## Proteins of human MT10 metastatic prostate epithelial cells under DMSO vehicle (urea digestion) [1-386 of 1933]

MT10 cells are epithelial cells derived from metastatic prostate cancer, grown here with DMSO solvent alone as the control for treatment with the phthalate metabolite MEHP. Proteins were digested in urea solution rather than on a filter and measured by label-free mass spectrometry, which can shift the relative recovery of some proteins.

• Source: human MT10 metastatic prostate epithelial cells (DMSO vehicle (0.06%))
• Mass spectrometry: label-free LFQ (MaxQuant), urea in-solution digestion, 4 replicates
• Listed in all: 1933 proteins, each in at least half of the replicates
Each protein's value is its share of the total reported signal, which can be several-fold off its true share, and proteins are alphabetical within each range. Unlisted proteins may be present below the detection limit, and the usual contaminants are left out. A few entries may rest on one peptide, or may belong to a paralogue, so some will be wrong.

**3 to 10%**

| gene name | accession | name |
| --- | --- | --- |
| ACTG1 | P63261 | Actin, cytoplasmic 2 |
| GAPDH | P04406 | Glyceraldehyde-3-phosphate dehydrogenase |

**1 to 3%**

| symbol | accession | name |
| --- | --- | --- |
| ALDOA | P04075 | Fructose-bisphosphate aldolase A |
| EEF1A1 | P68104 | Elongation factor 1-alpha 1 |
| ENO1 | P06733 | Alpha-enolase |
| FASN | P49327 | Fatty acid synthase |
| H2AC14 | Q99878 | Histone H2A type 1-J |
| H2BC14 | Q99879 | Histone H2B type 1-M |
| HSP90AA1 | P07900 | Heat shock protein HSP 90-alpha |
| HSPA8 | P11142 | Heat shock cognate 71 kDa protein |
| KRT8 | P05787 | Keratin, type II cytoskeletal 8 |
| LDHA | P00338 | L-lactate dehydrogenase A chain |
| PKM | P14618 | Pyruvate kinase PKM |
| TUBA1C | Q9BQE3 | Tubulin alpha-1C chain |
| TUBB4B | P68371 | Tubulin beta-4B chain |

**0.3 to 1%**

| gene | accession | protein name |
| --- | --- | --- |
| ACLY | P53396 | ATP-citrate synthase |
| ACTN4 | O43707 | Alpha-actinin-4 |
| ANXA1 | P04083 | Annexin A1 |
| ANXA2 | P07355 | Annexin A2 |
| CFL1 | P23528 | Cofilin-1 |
| CLTC | Q00610 | Clathrin heavy chain 1 |
| CSE1L | P55060 | Exportin-2 |
| EEF2 | P13639 | Elongation factor 2 |
| EIF4A1 | P60842 | Eukaryotic initiation factor 4A-I |
| FABP5 | Q01469 | Fatty acid-binding protein 5 |
| FLNA | P21333 | Filamin-A |
| FSCN1 | Q16658 | Fascin |
| G6PD | P11413 | Glucose-6-phosphate 1-dehydrogenase |
| GSTP1 | P09211 | Glutathione S-transferase P |
| H4C1 | P62805 | Histone H4 |
| HNRNPA1 | P09651 | Heterogeneous nuclear ribonucleoprotein A1 |
| HNRNPA2B1 | P22626 | Heterogeneous nuclear ribonucleoproteins A2/B1 |
| HNRNPK | P61978 | Heterogeneous nuclear ribonucleoprotein K |
| HSP90AB1 | P08238 | Heat shock protein HSP 90-beta |
| HSP90B1 | P14625 | Endoplasmin |
| HSPA1B | P0DMV9 | Heat shock 70 kDa protein 1B |
| HSPA5 | P11021 | Endoplasmic reticulum chaperone BiP |
| HSPD1 | P10809 | 60 kDa heat shock protein, mitochondrial |
| HYOU1 | Q9Y4L1 | Hypoxia up-regulated protein 1 |
| KRT18 | P05783 | Keratin, type I cytoskeletal 18 |
| KRT19 | P08727 | Keratin, type I cytoskeletal 19 |
| KRT7 | P08729 | Keratin, type II cytoskeletal 7 |
| LDHB | P07195 | L-lactate dehydrogenase B chain |
| LMNA | P02545 | Prelamin-A/C |
| MYH9 | P35579 | Myosin-9 |
| NME2 | P22392 | Nucleoside diphosphate kinase B |
| NPM1 | P06748 | Nucleophosmin |
| P4HB | P07237 | Protein disulfide-isomerase |
| PDIA3 | P30101 | Protein disulfide-isomerase A3 |
| PFN1 | P07737 | Profilin-1 |
| PGK1 | P00558 | Phosphoglycerate kinase 1 |
| PLEC | Q15149 | Plectin |
| PPIA | P62937 | Peptidyl-prolyl cis-trans isomerase A |
| PPIB | P23284 | Peptidyl-prolyl cis-trans isomerase B |
| PRDX1 | Q06830 | Peroxiredoxin-1 |
| S100A2 | P29034 | Protein S100-A2 |
| SFN | P31947 | 14-3-3 protein sigma |
| TAGLN2 | P37802 | Transgelin-2 |
| TKT | P29401 | Transketolase |
| TPI1 | P60174 | Triosephosphate isomerase |
| TXN | P10599 | Thioredoxin |
| UBA1 | P22314 | Ubiquitin-like modifier-activating enzyme 1 |
| YWHAE | P62258 | 14-3-3 protein epsilon |
| YWHAZ | P63104 | 14-3-3 protein zeta/delta |

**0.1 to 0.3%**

| gene | accession | description |
| --- | --- | --- |
| AARS1 | P49588 | Alanine--tRNA ligase, cytoplasmic |
| ACAT2 | Q9BWD1 | Acetyl-CoA acetyltransferase, cytosolic |
| ACTB | P60709 | Actin, cytoplasmic 1 |
| ACTC1 | P68032 | Actin, alpha cardiac muscle 1 |
| ACTN1 | P12814 | Alpha-actinin-1 |
| AHCY | P23526 | Adenosylhomocysteinase |
| AHNAK | Q09666 | Neuroblast differentiation-associated protein AHNAK |
| AKR1B1 | P15121 | Aldo-keto reductase family 1 member B1 |
| AKR1C1 | Q04828 | Aldo-keto reductase family 1 member C1 |
| ARCN1 | P48444 | Coatomer subunit delta |
| ARF4 | P18085 | ADP-ribosylation factor 4 |
| ATP1A1 | P05023 | Sodium/potassium-transporting ATPase subunit alpha-1 |
| ATP5F1A | P25705 | ATP synthase F(1) complex subunit alpha, mitochondrial |
| ATP5F1B | P06576 | ATP synthase F(1) complex subunit beta, mitochondrial |
| CALR | P27797 | Calreticulin |
| CCT2 | P78371 | T-complex protein 1 subunit beta |
| CCT3 | P49368 | T-complex protein 1 subunit gamma |
| CCT4 | P50991 | T-complex protein 1 subunit delta |
| CCT5 | P48643 | T-complex protein 1 subunit epsilon |
| CCT6A | P40227 | T-complex protein 1 subunit zeta |
| CCT7 | Q99832 | T-complex protein 1 subunit eta |
| CCT8 | P50990 | T-complex protein 1 subunit theta |
| CLIC1 | O00299 | Chloride intracellular channel protein 1 |
| COPA | P53621 | Coatomer subunit alpha |
| COPG1 | Q9Y678 | Coatomer subunit gamma-1 |
| COTL1 | Q14019 | Coactosin-like protein |
| DDX39B | Q13838 | Spliceosome RNA helicase DDX39B |
| DDX5 | P17844 | Probable ATP-dependent RNA helicase DDX5 |
| DHX9 | Q08211 | ATP-dependent RNA helicase A |
| DYNC1H1 | Q14204 | Cytoplasmic dynein 1 heavy chain 1 |
| EEF1D | P29692 | Elongation factor 1-delta |
| EEF1G | P26641 | Elongation factor 1-gamma |
| EIF3B | P55884 | Eukaryotic translation initiation factor 3 subunit B |
| EIF5A | P63241 | Eukaryotic translation initiation factor 5A-1 |
| EZR | P15311 | Ezrin |
| FLNB | O75369 | Filamin-B |
| GPI | P06744 | Glucose-6-phosphate isomerase |
| H1-4 | P10412 | Histone H1.4 |
| H3C15 | Q71DI3 | Histone H3.2 |
| HMGCS1 | Q01581 | Hydroxymethylglutaryl-CoA synthase, cytoplasmic |
| HNRNPC | P07910 | Heterogeneous nuclear ribonucleoproteins C1/C2 |
| HNRNPD | Q14103 | Heterogeneous nuclear ribonucleoprotein D0 |
| HNRNPH1 | P31943 | Heterogeneous nuclear ribonucleoprotein H |
| HNRNPM | P52272 | Heterogeneous nuclear ribonucleoprotein M |
| HNRNPU | Q00839 | Heterogeneous nuclear ribonucleoprotein U |
| HSPA9 | P38646 | Stress-70 protein, mitochondrial |
| HSPE1 | P61604 | 10 kDa heat shock protein, mitochondrial |
| IQGAP1 | P46940 | Ras GTPase-activating-like protein IQGAP1 |
| KPNB1 | Q14974 | Importin subunit beta-1 |
| LGALS1 | P09382 | Galectin-1 |
| MAPRE1 | Q15691 | Microtubule-associated protein RP/EB family member 1 |
| MDH1 | P40925 | Malate dehydrogenase, cytoplasmic |
| MDH2 | P40926 | Malate dehydrogenase, mitochondrial |
| MIF | P14174 | Macrophage migration inhibitory factor |
| MTHFD1 | P11586 | C-1-tetrahydrofolate synthase, cytoplasmic |
| MYL6 | P60660 | Myosin light polypeptide 6 |
| NCL | P19338 | Nucleolin |
| P62158 | P62158 |  |
| PA2G4 | Q9UQ80 | Proliferation-associated protein 2G4 |
| PABPC1 | P11940 | Polyadenylate-binding protein 1 |
| PCBP1 | Q15365 | Poly(rC)-binding protein 1 |
| PCBP2 | Q15366 | Poly(rC)-binding protein 2 |
| PCNA | P12004 | Proliferating cell nuclear antigen |
| PDIA6 | Q15084 | Protein disulfide-isomerase A6 |
| PDLIM1 | O00151 | PDZ and LIM domain protein 1 |
| PGAM1 | P18669 | Phosphoglycerate mutase 1 |
| PHB1 | P35232 | Prohibitin 1 |
| PHGDH | O43175 | D-3-phosphoglycerate dehydrogenase |
| PLS3 | P13797 | Plastin-3 |
| PPA1 | Q15181 | Inorganic pyrophosphatase |
| PRDX6 | P30041 | Peroxiredoxin-6 |
| PRKDC | P78527 | DNA-dependent protein kinase catalytic subunit |
| PTBP1 | P26599 | Polypyrimidine tract-binding protein 1 |
| PTGES3 | Q15185 | Prostaglandin E synthase 3 |
| PYGL | P06737 | Glycogen phosphorylase, liver form |
| RACK1 | P63244 | Small ribosomal subunit protein RACK1 |
| RAN | P62826 | GTP-binding nuclear protein Ran |
| RPL12 | P30050 | Large ribosomal subunit protein uL11 |
| RPL13 | P26373 | Large ribosomal subunit protein eL13 |
| RPL15 | P61313 | Large ribosomal subunit protein eL15 |
| RPL18 | Q07020 | Large ribosomal subunit protein eL18 |
| RPL3 | P39023 | Large ribosomal subunit protein uL3 |
| RPL4 | P36578 | Large ribosomal subunit protein uL4 |
| RPL5 | P46777 | Large ribosomal subunit protein uL18 |
| RPL6 | Q02878 | Large ribosomal subunit protein eL6 |
| RPL7 | P18124 | Large ribosomal subunit protein uL30 |
| RPL7A | P62424 | Large ribosomal subunit protein eL8 |
| RPL9 | P32969 | Large ribosomal subunit protein uL6 |
| RPLP0 | P05388 | Large ribosomal subunit protein uL10 |
| RPLP1 | P05386 | Large ribosomal subunit protein P1 |
| RPLP2 | P05387 | Large ribosomal subunit protein P2 |
| RPS12 | P25398 | Small ribosomal subunit protein eS12 |
| RPS15A | P62244 | Small ribosomal subunit protein uS8 |
| RPS18 | P62269 | Small ribosomal subunit protein uS13 |
| RPS2 | P15880 | Small ribosomal subunit protein uS5 |
| RPS3 | P23396 | Small ribosomal subunit protein uS3 |
| RPS3A | P61247 | Small ribosomal subunit protein eS1 |
| RPS4X | P62701 | Small ribosomal subunit protein eS4, X isoform |
| RPS5 | P46782 | Small ribosomal subunit protein uS7 |
| RPS7 | P62081 | Small ribosomal subunit protein eS7 |
| RPS8 | P62241 | Small ribosomal subunit protein eS8 |
| RPS9 | P46781 | Small ribosomal subunit protein uS4 |
| RPSA | P08865 | Small ribosomal subunit protein uS2 |
| S100A11 | P31949 | Protein S100-A11 |
| SARS1 | P49591 | Serine--tRNA ligase, cytoplasmic |
| SERBP1 | Q8NC51 | SERPINE1 mRNA-binding protein 1 |
| SERPINB5 | P36952 | Serpin B5 |
| SET | Q01105 | Protein SET |
| SHMT2 | P34897 | Serine hydroxymethyltransferase, mitochondrial |
| SLC25A5 | P05141 | ADP/ATP translocase 2 |
| SLC3A2 | P08195 | Amino acid transporter heavy chain SLC3A2 |
| SPTAN1 | Q13813 | Spectrin alpha chain, non-erythrocytic 1 |
| SPTBN1 | Q01082 | Spectrin beta chain, non-erythrocytic 1 |
| SYNCRIP | O60506 | Heterogeneous nuclear ribonucleoprotein Q |
| TALDO1 | P37837 | Transaldolase |
| TARS1 | P26639 | Threonine--tRNA ligase 1, cytoplasmic |
| TCP1 | P17987 | T-complex protein 1 subunit alpha |
| TMSB10 | P63313 | Thymosin beta-10 |
| TMSB4X | P62328 | Thymosin beta-4 |
| TPM3 | P06753 | Tropomyosin alpha-3 chain |
| TUBA1B | P68363 | Tubulin alpha-1B chain |
| TUBB | P07437 | Tubulin beta chain |
| TUBB2B | Q9BVA1 | Tubulin beta-2B chain |
| UGDH | O60701 | UDP-glucose 6-dehydrogenase |
| VCL | P18206 | Vinculin |
| VCP | P55072 | Transitional endoplasmic reticulum ATPase |
| WARS1 | P23381 | Tryptophan--tRNA ligase, cytoplasmic |
| XRCC5 | P13010 | X-ray repair cross-complementing protein 5 |
| XRCC6 | P12956 | X-ray repair cross-complementing protein 6 |
| YWHAB | P31946 | 14-3-3 protein beta/alpha |
| YWHAQ | P27348 | 14-3-3 protein theta |

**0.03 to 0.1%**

| gene | protein id | description |
| --- | --- | --- |
| AGR2 | O95994 | Anterior gradient protein 2 homolog |
| ALDH1A3 | P47895 | Retinaldehyde dehydrogenase 3 |
| ANP32A | P39687 | Acidic leucine-rich nuclear phosphoprotein 32 family member A |
| ANP32B | Q92688 | Acidic leucine-rich nuclear phosphoprotein 32 family member B |
| ANXA10 | Q9UJ72 | Annexin A10 |
| ANXA5 | P08758 | Annexin A5 |
| ANXA8 | P13928 | Annexin A8 |
| APEX1 | P27695 | DNA repair nuclease/redox regulator APEX1 |
| APRT | P07741 | Adenine phosphoribosyltransferase |
| ARF1 | P84077 | ADP-ribosylation factor 1 |
| ATIC | P31939 | Bifunctional purine biosynthesis protein ATIC |
| ATP1B3 | P54709 | Sodium/potassium-transporting ATPase subunit beta-3 |
| ATP2A2 | P16615 | Sarcoplasmic/endoplasmic reticulum calcium ATPase 2 |
| BANF1 | O75531 | Barrier-to-autointegration factor |
| CACYBP | Q9HB71 | Calcyclin-binding protein |
| CAD | P27708 | Multifunctional protein CAD |
| CAND1 | Q86VP6 | Cullin-associated NEDD8-dissociated protein 1 |
| CANX | P27824 | Calnexin |
| CAP1 | Q01518 | Adenylyl cyclase-associated protein 1 |
| CAV1 | Q03135 | Caveolin-1 |
| CBX3 | Q13185 | Chromobox protein homolog 3 |
| CHORDC1 | Q9UHD1 | Cysteine and histidine-rich domain-containing protein 1 |
| CKB | P12277 | Creatine kinase B-type |
| COPB1 | P53618 | Coatomer subunit beta |
| COPB2 | P35606 | Coatomer subunit beta' |
| CORO1C | Q9ULV4 | Coronin-1C |
| CSTB | P04080 | Cystatin-B |
| CTNNA1 | P35221 | Catenin alpha-1 |
| CTTN | Q14247 | Src substrate cortactin |
| CYCS | P99999 | Cytochrome c |
| DARS1 | P14868 | Aspartate--tRNA ligase, cytoplasmic |
| DBI | P07108 | Acyl-CoA-binding protein |
| DDX3X | O00571 | ATP-dependent RNA helicase DDX3X |
| DDX6 | P26196 | Probable ATP-dependent RNA helicase DDX6 |
| DHX15 | O43143 | ATP-dependent RNA helicase DHX15 |
| DIAPH1 | O60610 | Protein diaphanous homolog 1 |
| DPYSL2 | Q16555 | Dihydropyrimidinase-related protein 2 |
| DUT | P33316 | Deoxyuridine 5'-triphosphate nucleotidohydrolase, mitochondrial |
| EEF1A2 | Q05639 | Elongation factor 1-alpha 2 |
| EEF1B2 | P24534 | Elongation factor 1-beta |
| EIF2S1 | P05198 | Eukaryotic translation initiation factor 2 subunit 1 |
| EIF2S3 | P41091 | Eukaryotic translation initiation factor 2 subunit 3 |
| EIF3A | Q14152 | Eukaryotic translation initiation factor 3 subunit A |
| EIF4A3 | P38919 | Eukaryotic initiation factor 4A-III |
| EIF4G1 | Q04637 | Eukaryotic translation initiation factor 4 gamma 1 |
| EIF6 | P56537 | Eukaryotic translation initiation factor 6 |
| EPRS1 | P07814 | Bifunctional glutamate/proline--tRNA ligase |
| FDPS | P14324 | Farnesyl pyrophosphate synthase |
| FKBP3 | Q00688 | Peptidyl-prolyl cis-trans isomerase FKBP3 |
| FUBP1 | Q96AE4 | Far upstream element-binding protein 1 |
| G3BP1 | Q13283 | Ras GTPase-activating protein-binding protein 1 |
| GANAB | Q14697 | Neutral alpha-glucosidase AB |
| GARS1 | P41250 | Glycine--tRNA ligase |
| GART | P22102 | Trifunctional purine biosynthetic protein adenosine-3 |
| GCN1 | Q92616 | Stalled ribosome sensor GCN1 |
| GDI2 | P50395 | Rab GDP dissociation inhibitor beta |
| GLO1 | Q04760 | Lactoylglutathione lyase |
| GMPS | P49915 | GMP synthase [glutamine-hydrolyzing] |
| GOT1 | P17174 | Aspartate aminotransferase, cytoplasmic |
| HIC2 | Q96JB3 | Hypermethylated in cancer 2 protein |
| HINT1 | P49773 | Adenosine 5'-monophosphoramidase HINT1 |
| HMGB1 | P09429 | High mobility group protein B1 |
| HNRNPA0 | Q13151 | Heterogeneous nuclear ribonucleoprotein A0 |
| HNRNPA3 | P51991 | Heterogeneous nuclear ribonucleoprotein A3 |
| HNRNPAB | Q99729 | Heterogeneous nuclear ribonucleoprotein A/B |
| HNRNPF | P52597 | Heterogeneous nuclear ribonucleoprotein F |
| HNRNPL | P14866 | Heterogeneous nuclear ribonucleoprotein L |
| HPRT1 | P00492 | Hypoxanthine-guanine phosphoribosyltransferase |
| HSD17B10 | Q99714 | 3-hydroxyacyl-CoA dehydrogenase type-2 |
| HSP90AB2P | Q58FF8 | Putative heat shock protein HSP 90-beta 2 |
| HSPA4 | P34932 | Heat shock 70 kDa protein 4 |
| HSPA6 | P17066 | Heat shock 70 kDa protein 6 |
| HSPB1 | P04792 | Heat shock protein beta-1 |
| HSPH1 | Q92598 | Heat shock protein 105 kDa |
| IDH1 | O75874 | Isocitrate dehydrogenase [NADP] cytoplasmic |
| ILF2 | Q12905 | Interleukin enhancer-binding factor 2 |
| ILF3 | Q12906 | Interleukin enhancer-binding factor 3 |
| IMPDH2 | P12268 | Inosine-5'-monophosphate dehydrogenase 2 |
| IPO5 | O00410 | Importin-5 |
| JPT1 | Q9UK76 | Jupiter microtubule associated homolog 1 |
| KARS1 | Q15046 | Lysine--tRNA ligase |
| LGALS3 | P17931 | Galectin-3 |
| LMNB1 | P20700 | Lamin-B1 |
| LTA4H | P09960 | Leukotriene A-4 hydrolase |
| MATR3 | P43243 | Matrin-3 |
| MCM2 | P49736 | DNA replication licensing factor MCM2 |
| MCM7 | P33993 | DNA replication licensing factor MCM7 |
| MSN | P26038 | Moesin |
| MYL12A | P19105 | Myosin regulatory light chain 12A |
| MYOF | Q9NZM1 | Myoferlin |
| NACA | Q13765 | Nascent polypeptide-associated complex subunit alpha |
| NAMPT | P43490 | Nicotinamide phosphoribosyltransferase |
| NAP1L1 | P55209 | Nucleosome assembly protein 1-like 1 |
| NONO | Q15233 | Non-POU domain-containing octamer-binding protein |
| NPEPPS | P55786 | Puromycin-sensitive aminopeptidase |
| NQO1 | P15559 | NAD(P)H dehydrogenase [quinone] 1 |
| NUP205 | Q92621 | Nuclear pore complex protein Nup205 |
| OAT | P04181 | Ornithine aminotransferase, mitochondrial |
| PAICS | P22234 | Bifunctional phosphoribosylaminoimidazole carboxylase/phosphoribosylaminoimidazole succinocarboxamide synthetase |
| PARK7 | Q99497 | Parkinson disease protein 7 |
| PARP1 | P09874 | Poly [ADP-ribose] polymerase 1 |
| PDIA4 | P13667 | Protein disulfide-isomerase A4 |
| PGD | P52209 | 6-phosphogluconate dehydrogenase, decarboxylating |
| PHB2 | Q99623 | Prohibitin-2 |
| PNP | P00491 | Purine nucleoside phosphorylase |
| PPP1CA | P62136 | Serine/threonine-protein phosphatase PP1-alpha catalytic subunit |
| PPP2R1A | P30153 | Serine/threonine-protein phosphatase 2A 65 kDa regulatory subunit A alpha isoform |
| PRDX3 | P30048 | Thioredoxin-dependent peroxide reductase, mitochondrial |
| PRDX5 | P30044 | Peroxiredoxin-5, mitochondrial |
| PSAP | P07602 | Prosaposin |
| PSAT1 | Q9Y617 | Phosphoserine aminotransferase |
| PSMA1 | P25786 | Proteasome subunit alpha type-1 |
| PSMA5 | P28066 | Proteasome subunit alpha type-5 |
| PSMA6 | P60900 | Proteasome subunit alpha type-6 |
| PSMA7 | O14818 | Proteasome subunit alpha type-7 |
| PSMD11 | O00231 | 26S proteasome non-ATPase regulatory subunit 11 |
| PSMD2 | Q13200 | 26S proteasome non-ATPase regulatory subunit 2 |
| PSME1 | Q06323 | Proteasome activator complex subunit 1 |
| PSME2 | Q9UL46 | Proteasome activator complex subunit 2 |
| PTMA | P06454 | Prothymosin alpha |
| PYGB | P11216 | Glycogen phosphorylase, brain form |
| RAB1A | P62820 | Ras-related protein Rab-1A |
| RAB7A | P51149 | Ras-related protein Rab-7a |
| RAD23B | P54727 | UV excision repair protein RAD23 homolog B |
| RANBP1 | P43487 | Ran-specific GTPase-activating protein |
| RARS1 | P54136 | Arginine--tRNA ligase, cytoplasmic |
| RNH1 | P13489 | Ribonuclease inhibitor |
| RPL10 | P27635 | Large ribosomal subunit protein uL16 |
| RPL10A | P62906 | Large ribosomal subunit protein uL1 |
| RPL11 | P62913 | Large ribosomal subunit protein uL5 |
| RPL13A | P40429 | Large ribosomal subunit protein uL13 |
| RPL14 | P50914 | Large ribosomal subunit protein eL14 |
| RPL17 | P18621 | Large ribosomal subunit protein uL22 |
| RPL18A | Q02543 | Large ribosomal subunit protein eL20 |
| RPL19 | P84098 | Large ribosomal subunit protein eL19 |
| RPL21 | P46778 | Large ribosomal subunit protein eL21 |
| RPL22 | P35268 | Large ribosomal subunit protein eL22 |
| RPL23 | P62829 | Large ribosomal subunit protein uL14 |
| RPL23A | P62750 | Large ribosomal subunit protein uL23 |
| RPL27 | P61353 | Large ribosomal subunit protein eL27 |
| RPL27A | P46776 | Large ribosomal subunit protein uL15 |
| RPL30 | P62888 | Large ribosomal subunit protein eL30 |
| RPL31 | P62899 | Large ribosomal subunit protein eL31 |
| RPL32 | P62910 | Large ribosomal subunit protein eL32 |
| RPL35 | P42766 | Large ribosomal subunit protein uL29 |
| RPL8 | P62917 | Large ribosomal subunit protein uL2 |
| RPS11 | P62280 | Small ribosomal subunit protein uS17 |
| RPS13 | P62277 | Small ribosomal subunit protein uS15 |
| RPS14 | P62263 | Small ribosomal subunit protein uS11 |
| RPS16 | P62249 | Small ribosomal subunit protein uS9 |
| RPS17 | P08708 | Small ribosomal subunit protein eS17 |
| RPS19 | P39019 | Small ribosomal subunit protein eS19 |
| RPS20 | P60866 | Small ribosomal subunit protein uS10 |
| RPS21 | P63220 | Small ribosomal subunit protein eS21 |
| RPS25 | P62851 | Small ribosomal subunit protein eS25 |
| RPS26 | P62854 | Small ribosomal subunit protein eS26 |
| RPS27A | P62979 | Ubiquitin-ribosomal protein eS31 fusion protein |
| RPS28 | P62857 | Small ribosomal subunit protein eS28 |
| RPS6 | P62753 | Small ribosomal subunit protein eS6 |
| RTN4 | Q9NQC3 | Reticulon-4 |
| RUVBL1 | Q9Y265 | RuvB-like 1 |
| RUVBL2 | Q9Y230 | RuvB-like 2 |
| S100A10 | P60903 | Protein S100-A10 |
| S100A6 | P06703 | Protein S100-A6 |
| SCP2 | P22307 | Sterol carrier protein 2 |
| SERPINB2 | P05120 | Plasminogen activator inhibitor 2 |
| SERPINH1 | P50454 | Serpin H1 |
| SF3B3 | Q15393 | Splicing factor 3B subunit 3 |
| SFPQ | P23246 | Splicing factor, proline- and glutamine-rich |
| SLC25A3 | Q00325 | Solute carrier family 25 member 3 |
| SND1 | Q7KZF4 | Staphylococcal nuclease domain-containing protein 1 |
| SNRNP200 | O75643 | U5 small nuclear ribonucleoprotein 200 kDa helicase |
| SNRPB | P14678 | Small nuclear ribonucleoprotein-associated proteins B and B' |
| SOD1 | P00441 | Superoxide dismutase [Cu-Zn] |
| SRSF1 | Q07955 | Serine/arginine-rich splicing factor 1 |
| STIP1 | P31948 | Stress-induced-phosphoprotein 1 |
| TFRC | P02786 | Transferrin receptor protein 1 |
| TPD52L2 | O43399 | Tumor protein D54 |
| TPT1 | P13693 | Translationally-controlled tumor protein |
| TRIM28 | Q13263 | Transcription intermediary factor 1-beta |
| TRIM29 | Q14134 | Tripartite motif-containing protein 29 |
| TUBA4A | P68366 | Tubulin alpha-4A chain |
| TUBB6 | Q9BUF5 | Tubulin beta-6 chain |
| TUBB8 | Q3ZCM7 | Tubulin beta-8 chain |
| TUFM | P49411 | Elongation factor Tu, mitochondrial |
| UBE2N | P61088 | Ubiquitin-conjugating enzyme E2 N |
| VDAC1 | P21796 | Non-selective voltage-gated ion channel VDAC1 |
| VDAC2 | P45880 | Non-selective voltage-gated ion channel VDAC2 |
| VPS35 | Q96QK1 | Vacuolar protein sorting-associated protein 35 |
| XPO1 | O14980 | Exportin-1 |
| YWHAG | P61981 | 14-3-3 protein gamma |

Actin, GAPDH, pyruvate kinase and elongation factor 1-alpha lead, and glycolytic enzymes are heavily represented, as is common in cultured cancer cells. Keratins 8, 18, 19 and 7 mark the cells as simple epithelium, and fatty acid synthase is high, in line with the lipogenic metabolism often seen in prostate cancer.